HVO_2916, probable oxidoreductase (short-chain dehydrogenase family), Haloferax volcanii

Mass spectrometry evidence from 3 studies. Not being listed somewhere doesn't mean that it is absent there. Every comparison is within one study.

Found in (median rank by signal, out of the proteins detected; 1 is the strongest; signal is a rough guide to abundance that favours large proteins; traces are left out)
• cultured cells	rank 400 of 2100 (2 studies, 370 to 420)

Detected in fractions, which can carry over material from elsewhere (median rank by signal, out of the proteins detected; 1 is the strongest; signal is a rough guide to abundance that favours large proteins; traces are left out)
• cultured cells, soluble fraction	rank 480 of 2200 (1 study)
• cultured cells, membranes	rank 650 of 2200 (1 study)